# Arabidopsis thaliana At4g33625 – At4g33625

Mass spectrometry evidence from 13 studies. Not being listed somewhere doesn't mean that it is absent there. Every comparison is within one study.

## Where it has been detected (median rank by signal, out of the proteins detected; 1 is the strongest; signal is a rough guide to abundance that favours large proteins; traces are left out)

- seed | rank 2400 of 7800 (1 study)
- seedling | rank 2400 of 5000 (3 studies, 2000 to 3800)
- root | rank 2400 of 4800 (1 study)
- whole plant | rank 2400 of 4600 (3 studies, 2000 to 3600)
- leaf | rank 1900 of 2900 (2 studies, 1800 to 2100)
- leaf epidermis (Arabidopsis thaliana with Fusarium graminearum) | rank 2200 of 3600 (1 study)

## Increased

- imbibed (48 h) vs after-ripened seeds, monosomal fraction — seeds of Arabidopsis thaliana accession Cvi-0 — 2.2x (n=3)

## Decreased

- pNHP1 line vs wild type — leaves of 28-day-old Arabidopsis thaliana plants — 2x (n=3)
- proUBQ10::sfGFP-MfnG (OMY-producing) vs wild type — shoots of 14-day-old Arabidopsis thaliana seedlings grown on MS Gelzan plates — 2x (n=3)